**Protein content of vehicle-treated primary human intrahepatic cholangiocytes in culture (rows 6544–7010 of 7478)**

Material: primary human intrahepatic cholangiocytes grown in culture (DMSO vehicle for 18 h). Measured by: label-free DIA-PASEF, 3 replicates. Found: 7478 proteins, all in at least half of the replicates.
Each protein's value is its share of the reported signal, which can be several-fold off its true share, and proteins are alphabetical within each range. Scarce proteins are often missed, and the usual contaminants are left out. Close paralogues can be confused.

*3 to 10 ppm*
Gene	Protein
ABCB7	Iron-sulfur clusters transporter ABCB7, mitochondrial
ABCD4	Lysosomal cobalamin transporter ABCD4
ABL1	Tyrosine-protein kinase ABL1
ACSS1	Acetyl-coenzyme A synthetase 2-like, mitochondrial
ACTR5	Actin-related protein 5
ACTR6	Actin-related protein 6
ADCY3	Adenylate cyclase type 3
AGGF1	Angiogenic factor with G patch and FHA domains 1
AJUBA	LIM domain-containing protein ajuba
ALG10/ALG10B	Dol-P-Glc:Glc(2)Man(9)GlcNAc(2)-PP-Dol alpha-1,2-glucosyltransferase
ALPL	Alkaline phosphatase, tissue-nonspecific isozyme
AMMECR1L	AMMECR1-like protein
AMOTL1	Angiomotin-like protein 1
ANGEL2	Protein angel homolog 2
ANKRD27	Ankyrin repeat domain-containing protein 27
ANKRD40	Ankyrin repeat domain-containing protein 40
ANKRD54	Ankyrin repeat domain-containing protein 54
AP5B1	AP-5 complex subunit beta-1
APOBEC3F	DNA dC->dU-editing enzyme APOBEC-3F
APOL1	Apolipoprotein L1
ARHGAP25	Rho GTPase-activating protein 25
ARID5B	AT-rich interactive domain-containing protein 5B
ARL6	ADP-ribosylation factor-like protein 6
ARMC5	Armadillo repeat-containing protein 5
ARNT	Aryl hydrocarbon receptor nuclear translocator
ARRDC3	Arrestin domain-containing protein 3
ASPHD1	Aspartate beta-hydroxylase domain-containing protein 1
ATAD2	ATPase family AAA domain-containing protein 2
ATF7	Cyclic AMP-dependent transcription factor ATF-7
AUH	Methylglutaconyl-CoA hydratase, mitochondrial
AURKA	Aurora kinase A
BACH1	Transcription regulator protein BACH1
BANP	Protein BANP
BBS7	BBSome complex member BBS7
BICC1	Protein bicaudal C homolog 1
BIRC5	Baculoviral IAP repeat-containing protein 5
BLOC1S3	Biogenesis of lysosome-related organelles complex 1 subunit 3
BLTP3A	Bridge-like lipid transfer protein family member 3A
BLZF1	Golgin-45
BNIP3L	BCL2/adenovirus E1B 19 kDa protein-interacting protein 3-like
BRAF	Serine/threonine-protein kinase B-raf
BRWD1	Bromodomain and WD repeat-containing protein 1
BTBD9	BTB/POZ domain-containing protein 9
C2orf69	Mitochondrial protein C2orf69
C5orf24	UPF0461 protein C5orf24
C9orf72	Guanine nucleotide exchange factor C9orf72
CA8	Carbonic anhydrase-related protein
CACNB3	Voltage-dependent L-type calcium channel subunit beta-3
CAPN15	Calpain-15
CASP2	Caspase-2
CBX4	E3 SUMO-protein ligase CBX4
CCDC102A	Coiled-coil domain-containing protein 102A
CCDC127	Coiled-coil domain-containing protein 127
CCDC85B	Coiled-coil domain-containing protein 85B
CDC25C	M-phase inducer phosphatase 3
CDC42EP3	Cdc42 effector protein 3
CDC42SE2	CDC42 small effector protein 2
CDC45	Cell division control protein 45 homolog
CDCA3	Cell division cycle-associated protein 3
CENPB	Major centromere autoantigen B
CENPH	Centromere protein H
CEP135	Centrosomal protein of 135 kDa
CEP350	Centrosome-associated protein 350
CES2	Cocaine esterase
CFAP410	Cilia- and flagella-associated protein 410
CFAP97	Cilia- and flagella-associated protein 97
CFH	Complement factor H
CGAS	Cyclic GMP-AMP synthase
CHKB	Choline/ethanolamine kinase
CINP	Cyclin-dependent kinase 2-interacting protein
CLSTN1	Calsyntenin-1
CLUAP1	Clusterin-associated protein 1
CNNM3	Metal transporter CNNM3
COX11	Cytochrome c oxidase assembly protein COX11, mitochondrial
COX14	Cytochrome c oxidase assembly protein COX14
COX18	Cytochrome c oxidase assembly protein COX18, mitochondrial
CTSH	Pro-cathepsin H
DCAF5	DDB1- and CUL4-associated factor 5
DCP1B	mRNA-decapping enzyme 1B
DGCR8	Microprocessor complex subunit DGCR8
DHX34	Probable ATP-dependent RNA helicase DHX34
DLG3	Disks large homolog 3
DMWD	Dystrophia myotonica WD repeat-containing protein
DNAAF2	Protein kintoun
DNAJC25	DnaJ homolog subfamily C member 25
DNASE1L1	Deoxyribonuclease-1-like 1
DPH7	Diphthine methyltransferase
DSN1	Kinetochore-associated protein DSN1 homolog
DTNA	Dystrobrevin alpha
DTX3	Probable E3 ubiquitin-protein ligase DTX3
DUSP22	Dual specificity protein phosphatase 22
DYNC2LI1	Cytoplasmic dynein 2 light intermediate chain 1
ECT2	Protein ECT2
EHMT2	Histone-lysine N-methyltransferase EHMT2
EIF4E3	Eukaryotic translation initiation factor 4E type 3
EMILIN1	EMILIN-1
EMSY	BRCA2-interacting transcriptional repressor EMSY
ERO1B	ERO1-like protein beta
ETFRF1	Electron transfer flavoprotein regulatory factor 1
ETNK1	Ethanolamine kinase 1
ETS1	Protein C-ets-1
EXT1	Exostosin-1
EXTL3	Exostosin-like 3
EZH2	Histone-lysine N-methyltransferase EZH2
FAAP100	Fanconi anemia core complex-associated protein 100
FAM111B	Serine protease FAM111B
FAM171A1	Protein FAM171A1
FAM20C	Extracellular serine/threonine protein kinase FAM20C
FAM234B	Protein FAM234B
FAM76B	Protein FAM76B
FANCD2	Fanconi anemia group D2 protein
FANCI	Fanconi anemia group I protein
FARP2	FERM, ARHGEF and pleckstrin domain-containing protein 2
FASTKD1	FAST kinase domain-containing protein 1, mitochondrial
FBXL2	F-box/LRR-repeat protein 2
FBXL6	F-box/LRR-repeat protein 6
FBXO11	F-box only protein 11
FBXO21	F-box only protein 21
FBXO28	F-box only protein 28
FBXO45	F-box/SPRY domain-containing protein 1
FBXW2	F-box/WD repeat-containing protein 2
FCF1	rRNA-processing protein FCF1 homolog
FERMT1	Fermitin family homolog 1
FGFR1OP2	FGFR1 oncogene partner 2
FIRRM	FIGNL1-interacting regulator of recombination and mitosis
FLI1	Friend leukemia integration 1 transcription factor
FNIP1	Folliculin-interacting protein 1
FOXF1	Forkhead box protein F1
FOXJ2	Forkhead box protein J2
GAREM1	GRB2-associated and regulator of MAPK protein 1
GARRE1	Granule associated Rac and RHOG effector protein 1
GBA2	Non-lysosomal glucosylceramidase
GCAT	2-amino-3-ketobutyrate coenzyme A ligase, mitochondrial
GET1	Guided entry of tail-anchored proteins factor 1
GGNBP2	Gametogenetin-binding protein 2
GHDC	GH3 domain-containing protein
GINS4	DNA replication complex GINS protein SLD5
GLI2	Zinc finger protein GLI2
GNPTAB	N-acetylglucosamine-1-phosphotransferase subunits alpha/beta
GPAM	Glycerol-3-phosphate acyltransferase 1, mitochondrial
GPBP1	Vasculin
GPN2	GPN-loop GTPase 2
GPRIN1	G protein-regulated inducer of neurite outgrowth 1
GRAMD2B	GRAM domain-containing protein 2B
HACD1	Very-long-chain (3R)-3-hydroxyacyl-CoA dehydratase 1
HAUS1	HAUS augmin-like complex subunit 1
HAUS3	HAUS augmin-like complex subunit 3
HAUS7	HAUS augmin-like complex subunit 7
HDAC10	Polyamine deacetylase HDAC10
HDAC3	Histone deacetylase 3
HDAC4	Histone deacetylase 4
HECTD4	Probable E3 ubiquitin-protein ligase HECTD4
HIC1	Hypermethylated in cancer 1 protein
HMGCR	3-hydroxy-3-methylglutaryl-coenzyme A reductase
HOXB5	Homeobox protein Hox-B5
HSCB	Iron-sulfur cluster co-chaperone protein HscB
HSPA1L	Heat shock 70 kDa protein 1-like
HUS1	Checkpoint protein HUS1
IFIH1	Interferon-induced helicase C domain-containing protein 1
IKBKE	Inhibitor of nuclear factor kappa-B kinase subunit epsilon
IL1B	Interleukin-1 beta
INO80	Chromatin-remodeling ATPase INO80
INTS8	Integrator complex subunit 8
IP6K1	Inositol hexakisphosphate kinase 1
IPP	Actin-binding protein IPP
ITFG2	KICSTOR complex protein ITFG2
JOSD1	Josephin-1
JOSD2	Josephin-2
KAT2A	Histone acetyltransferase KAT2A
KBTBD11	Kelch repeat and BTB domain-containing protein 11
KCTD18	BTB/POZ domain-containing protein KCTD18
KDELR1	ER lumen protein-retaining receptor 1
KDM1B	Lysine-specific histone demethylase 2
KDM4B	Lysine-specific demethylase 4B
KDM5A	Lysine-specific demethylase 5A
KIAA0232	Uncharacterized protein KIAA0232
KIAA1217	Sickle tail protein homolog
KIF20A	Kinesin-like protein KIF20A
KIFC3	Kinesin-like protein KIFC3
KLF13	Krueppel-like factor 13
KLHDC3	Kelch domain-containing protein 3
KMT2A	Histone-lysine N-methyltransferase 2A
KPTN	KICSTOR complex protein kaptin
KREMEN1	Kremen protein 1
LAMA2	Laminin subunit alpha-2
LAMTOR4	Ragulator complex protein LAMTOR4
LATS1	Serine/threonine-protein kinase LATS1
LENG1	Leukocyte receptor cluster member 1
LIN37	Protein lin-37 homolog
LRRC14	Leucine-rich repeat-containing protein 14
LRRC42	Leucine-rich repeat-containing protein 42
LTBP3	Latent-transforming growth factor beta-binding protein 3
LTO1	Protein LTO1 homolog
LYRM2	LYR motif-containing protein 2
MACROH2A2	Core histone macro-H2A.2
MADD	MAP kinase-activating death domain protein
MAGI1	Membrane-associated guanylate kinase, WW and PDZ domain-containing protein 1
MAP2K7	Dual specificity mitogen-activated protein kinase kinase 7
MAP3K1	Mitogen-activated protein kinase kinase kinase 1
MAP9	Microtubule-associated protein 9
MAPK8IP3	C-Jun-amino-terminal kinase-interacting protein 3
MAPKAP1	Target of rapamycin complex 2 subunit MAPKAP1
MAPKAPK5	MAP kinase-activated protein kinase 5
MAPKBP1	Mitogen-activated protein kinase-binding protein 1
MARCHF3	E3 ubiquitin-protein ligase MARCHF3
MARCHF6	E3 ubiquitin-protein ligase MARCHF6
MASTL	Serine/threonine-protein kinase greatwall
MCUB	Calcium uniporter regulatory subunit MCUb, mitochondrial
MDFIC	MyoD family inhibitor domain-containing protein
MED29	Mediator of RNA polymerase II transcription subunit 29
MED6	Mediator of RNA polymerase II transcription subunit 6
MED7	Mediator of RNA polymerase II transcription subunit 7
MED9	Mediator of RNA polymerase II transcription subunit 9
MELK	Maternal embryonic leucine zipper kinase
METTL21A	Protein N-lysine methyltransferase METTL21A
MEX3C	RNA-binding E3 ubiquitin-protein ligase MEX3C
MFHAS1	Malignant fibrous histiocytoma-amplified sequence 1
MFSD14B	Hippocampus abundant transcript-like protein 1
MGA	MAX gene-associated protein
MGMT	Methylated-DNA--protein-cysteine methyltransferase
MICU3	Calcium uptake protein 3, mitochondrial
MINDY2	Ubiquitin carboxyl-terminal hydrolase MINDY-2
MKNK1	MAP kinase-interacting serine/threonine-protein kinase 1
MLXIP	MLX-interacting protein
MMACHC	Cyanocobalamin reductase / alkylcobalamin dealkylase
MPPE1	Metallophosphoesterase 1
MRFAP1	MORF4 family-associated protein 1
MT-ND5	NADH-ubiquinone oxidoreductase chain 5
MT1B	Metallothionein-1B
MT1E	Metallothionein-1E
MTIF3	Translation initiation factor IF-3, mitochondrial
MYO9A	Unconventional myosin-IXa
NAA38	N-alpha-acetyltransferase 38, NatC auxiliary subunit
NAB1	NGFI-A-binding protein 1
NARF	Nuclear prelamin A recognition factor
NCOA2	Nuclear receptor coactivator 2
NDST2	Bifunctional heparan sulfate N-deacetylase/N-sulfotransferase 2
NEK1	Serine/threonine-protein kinase Nek1
NEK3	Serine/threonine-protein kinase Nek3
NEMP1	Nuclear envelope integral membrane protein 1
NFKBIA	NF-kappa-B inhibitor alpha
NFRKB	Nuclear factor related to kappa-B-binding protein
NHLRC3	NHL repeat-containing protein 3
NINJ1	Ninjurin-1
NOCT	Nocturnin
NOPCHAP1	NOP protein chaperone 1
NRSN2	Neurensin-2
NT5C3B	7-methylguanosine phosphate-specific 5'-nucleotidase
NTHL1	Endonuclease III-like protein 1
NUFIP1	FMR1-interacting protein NUFIP1
OLR1	Oxidized low-density lipoprotein receptor 1
ORAI1	Calcium release-activated calcium channel protein 1
ORMDL2	ORM1-like protein 2
OSBPL2	Oxysterol-binding protein-related protein 2
OTUD5	OTU domain-containing protein 5
PACS2	Phosphofurin acidic cluster sorting protein 2
PCDHGB5	Protocadherin gamma-B5
PCIF1	mRNA (2'-O-methyladenosine-N(6)-)-methyltransferase
PCNT	Pericentrin
PCTP	Phosphatidylcholine transfer protein
PDSS2	All trans-polyprenyl-diphosphate synthase PDSS2
PEDS1	Plasmanylethanolamine desaturase 1
PHC3	Polyhomeotic-like protein 3
PHF10	PHD finger protein 10
PHF20L1	PHD finger protein 20-like protein 1
PHYH	Phytanoyl-CoA dioxygenase, peroxisomal
PI4K2B	Phosphatidylinositol 4-kinase type 2-beta
PIAS2	E3 SUMO-protein ligase PIAS2
PIAS4	E3 SUMO-protein ligase PIAS4
PIGH	Phosphatidylinositol N-acetylglucosaminyltransferase subunit H
PIGN	GPI ethanolamine phosphate transferase 1
PINX1	PIN2/TERF1-interacting telomerase inhibitor 1
PJA1	E3 ubiquitin-protein ligase Praja-1
PKNOX1	Homeobox protein PKNOX1
PKP4	Plakophilin-4
PLCD3	1-phosphatidylinositol 4,5-bisphosphate phosphodiesterase delta-3
PLEKHA1	Pleckstrin homology domain-containing family A member 1
PLEKHB2	Pleckstrin homology domain-containing family B member 2
PLEKHF2	Pleckstrin homology domain-containing family F member 2
PLEKHO1	Pleckstrin homology domain-containing family O member 1
PNMA1	Paraneoplastic antigen Ma1
PNPLA4	Patatin-like phospholipase domain-containing protein 4
POLR3C	DNA-directed RNA polymerase III subunit RPC3
POLR3D	DNA-directed RNA polymerase III subunit RPC4
POM121C	Nuclear envelope pore membrane protein POM 121C
POMK	Protein O-mannose kinase
POMT1	Protein O-mannosyl-transferase 1
POP4	Ribonuclease P protein subunit p29
POU2F1	POU domain, class 2, transcription factor 1
PPP1R35	Protein phosphatase 1 regulatory subunit 35
PPP2R3A	Serine/threonine-protein phosphatase 2A regulatory subunit B'' subunit alpha
PRDM10	PR domain zinc finger protein 10
PRR5L	Proline-rich protein 5-like
PTER	N-acetyltaurine hydrolase
PXDC1	PX domain-containing protein 1
RAB11FIP2	Rab11 family-interacting protein 2
RAB28	Ras-related protein Rab-28
RAB30	Ras-related protein Rab-30
RAB3IP	Rab-3A-interacting protein
RAI1	Retinoic acid-induced protein 1
RASSF3	Ras association domain-containing protein 3
RAVER2	Ribonucleoprotein PTB-binding 2
RBKS	Ribokinase
RBM38	RNA-binding protein 38
RBM45	RNA-binding protein 45
RBM47	RNA-binding protein 47
RCHY1	RING finger and CHY zinc finger domain-containing protein 1
REEP4	Receptor expression-enhancing protein 4
REL	Proto-oncogene c-Rel
RELL1	RELT-like protein 1
RFFL	E3 ubiquitin-protein ligase rififylin
RFX5	DNA-binding protein RFX5
RFXAP	Regulatory factor X-associated protein
RGCC	Regulator of cell cycle RGCC
RGPD1/RGPD2	RANBP2-like and GRIP domain-containing protein 1
RHBDF1	Inactive rhomboid protein 1
RILPL2	RILP-like protein 2
RNF138	E3 ubiquitin-protein ligase RNF138
RNF169	E3 ubiquitin-protein ligase RNF169
RNF216	E3 ubiquitin-protein ligase RNF216
RNF24	RING finger protein 24
RPAIN	RPA-interacting protein
RPAP2	Putative RNA polymerase II subunit B1 CTD phosphatase RPAP2
RTN4IP1	NAD(P)H oxidoreductase RTN4IP1, mitochondrial
SARAF	Store-operated calcium entry-associated regulatory factor
SARDH	Sarcosine dehydrogenase, mitochondrial
SCAP	Sterol regulatory element-binding protein cleavage-activating protein
SCLT1	Sodium channel and clathrin linker 1
SDHAF2	Succinate dehydrogenase assembly factor 2, mitochondrial
SEMA4C	Semaphorin-4C
SEMA7A	Semaphorin-7A
SENP5	Sentrin-specific protease 5
SENP8	Sentrin-specific protease 8
SESTD1	SEC14 domain and spectrin repeat-containing protein 1
SETD2	Histone-lysine N-methyltransferase SETD2
SETDB1	Histone-lysine N-methyltransferase SETDB1
SEZ6L2	Seizure 6-like protein 2
SFXN5	Sideroflexin-5
SGK3	Serine/threonine-protein kinase Sgk3
SH2B1	SH2B adapter protein 1
SH3BP2	SH3 domain-binding protein 2
SH3D19	SH3 domain-containing protein 19
SHROOM1	Protein Shroom1
SIRT6	NAD-dependent protein deacylase sirtuin-6
SKA2	Spindle and kinetochore-associated protein 2
SKP2	S-phase kinase-associated protein 2
SLC23A2	Solute carrier family 23 member 2
SLC25A32	Solute carrier family 25 member 32
SLC26A2	Sulfate transporter
SLC35A1	CMP-sialic acid transporter
SLC37A4	Glucose-6-phosphate exchanger SLC37A4
SLC43A2	Large neutral amino acids transporter small subunit 4
SLC6A8	Sodium- and chloride-dependent creatine transporter 1
SMARCAL1	SWI/SNF-related matrix-associated actin-dependent regulator of chromatin subfamily A-like protein 1
SMURF1	E3 ubiquitin-protein ligase SMURF1
SMURF2	E3 ubiquitin-protein ligase SMURF2
SMYD4	Protein-lysine N-methyltransferase SMYD4
SNAPC4	snRNA-activating protein complex subunit 4
SNIP1	Smad nuclear-interacting protein 1
SNX21	Sorting nexin-21
SNX29	Sorting nexin-29
SP140L	Nuclear body protein SP140-like protein
SPATA18	Mitochondria-eating protein
SPHK1	Sphingosine kinase 1
SPHKAP	A-kinase anchor protein SPHKAP
SPICE1	Spindle and centriole-associated protein 1
SPINDOC	Spindlin interactor and repressor of chromatin-binding protein
SPRY1	Protein sprouty homolog 1
SPRYD3	SPRY domain-containing protein 3
SPTBN2	Spectrin beta chain, non-erythrocytic 2
SRPX	Sushi repeat-containing protein SRPX
SRPX2	Sushi repeat-containing protein SRPX2
SRSF8	Serine/arginine-rich splicing factor 8
ST7	Suppressor of tumorigenicity 7 protein
STBD1	Starch-binding domain-containing protein 1
STN1	CST complex subunit STN1
STRADA	STE20-related kinase adapter protein alpha
SUDS3	Sin3 histone deacetylase corepressor complex component SDS3
SULT1A3/SULT1A4	Sulfotransferase 1A3
SV2A	Synaptic vesicle glycoprotein 2A
SVIL	Supervillin
SYN1	Synapsin-1
SYVN1	E3 ubiquitin-protein ligase synoviolin
TACC2	Transforming acidic coiled-coil-containing protein 2
TADA2B	Transcriptional adapter 2-beta
TAF1	Transcription initiation factor TFIID subunit 1
TAF5L	TAF5-like RNA polymerase II p300/CBP-associated factor-associated factor 65 kDa subunit 5L
TARS3	Threonine--tRNA ligase 2, cytoplasmic
TBC1D22B	TBC1 domain family member 22B
TBC1D25	TBC1 domain family member 25
TBP	TATA-box-binding protein
TBX3	T-box transcription factor TBX3
TCF20	Transcription factor 20
TCTN3	Tectonic-3
TDRKH	Tudor and KH domain-containing protein
TEPSIN	AP-4 complex accessory subunit Tepsin
TEX30	Testis-expressed protein 30
TGIF1	Homeobox protein TGIF1
TIMM10B	Mitochondrial import inner membrane translocase subunit Tim10 B
TLK2	Serine/threonine-protein kinase tousled-like 2
TMEM127	Transmembrane protein 127
TMEM131L	Transmembrane protein 131-like
TMEM135	Transmembrane protein 135
TMEM44	Transmembrane protein 44
TMEM47	Transmembrane protein 47
TMTC1	Protein O-mannosyl-transferase TMTC1
TMTC2	Protein O-mannosyl-transferase TMTC2
TNFAIP1	BTB/POZ domain-containing adapter for CUL3-mediated RhoA degradation protein 2
TNFAIP3	Tumor necrosis factor alpha-induced protein 3
TNFRSF10A	Tumor necrosis factor receptor superfamily member 10A
TOMM7	Mitochondrial import receptor subunit TOM7 homolog
TOR2A	Torsin-2A
TPGS1	Tubulin polyglutamylase complex subunit 1
TPRN	Taperin
TRAF3IP1	TRAF3-interacting protein 1
TRIM24	Transcription intermediary factor 1-alpha
TRMT61B	tRNA (adenine(58)-N(1))-methyltransferase, mitochondrial
TRPM7	Transient receptor potential cation channel subfamily M member 7
TRUB2	Pseudouridylate synthase TRUB2, mitochondrial
TSEN54	tRNA-splicing endonuclease subunit Sen54
TSPAN13	Tetraspanin-13
TSPAN6	Tetraspanin-6
TSPYL5	Testis-specific Y-encoded-like protein 5
TTC39B	Tetratricopeptide repeat protein 39B
TTC7A	Tetratricopeptide repeat protein 7A
TTF1	Transcription termination factor 1
TULP3	Tubby-related protein 3
TUT1	Speckle targeted PIP5K1A-regulated poly(A) polymerase
TYW3	tRNA wybutosine-synthesizing protein 3 homolog
UBE2Q1	Ubiquitin-conjugating enzyme E2 Q1
UMAD1	UBAP1-MVB12-associated (UMA)-domain containing protein 1
UNC119	Protein unc-119 homolog A
UNC13D	Protein unc-13 homolog D
UNC93B1	Protein unc-93 homolog B1
UNK	RING finger protein unkempt homolog
USP36	Ubiquitin carboxyl-terminal hydrolase 36
WASF3	Actin-binding protein WASF3
WDR24	GATOR2 complex protein WDR24
WDR59	GATOR2 complex protein WDR59
XPA	DNA repair protein complementing XP-A cells
XPR1	Solute carrier family 53 member 1
YAE1	Protein YAE1 homolog
YJU2	Splicing factor YJU2
YOD1	Ubiquitin thioesterase OTU1
ZBTB7A	Zinc finger and BTB domain-containing protein 7A
ZCCHC3	Zinc finger CCHC domain-containing protein 3
ZDHHC12	Palmitoyltransferase ZDHHC12
ZDHHC18	Palmitoyltransferase ZDHHC18
ZER1	Protein zer-1 homolog
ZFAND3	AN1-type zinc finger protein 3
ZFAND5	AN1-type zinc finger protein 5
ZFY	Zinc finger Y-chromosomal protein
ZFYVE27	Protrudin
ZFYVE9	Zinc finger FYVE domain-containing protein 9
ZHX1	Zinc fingers and homeoboxes protein 1
ZMIZ2	Zinc finger MIZ domain-containing protein 2
ZMYM1	Zinc finger MYM-type protein 1
ZNF277	Zinc finger protein 277
ZNF280D	Zinc finger protein 280D
ZNF462	Zinc finger protein 462
ZNF564	Zinc finger protein 564
ZNF592	Zinc finger protein 592
ZNF629	Zinc finger protein 629
ZNF687	Zinc finger protein 687
ZNRF1	E3 ubiquitin-protein ligase ZNRF1
ZSCAN18	Zinc finger and SCAN domain-containing protein 18
ZWINT	Outer kinetochore KNL1 complex subunit ZWINT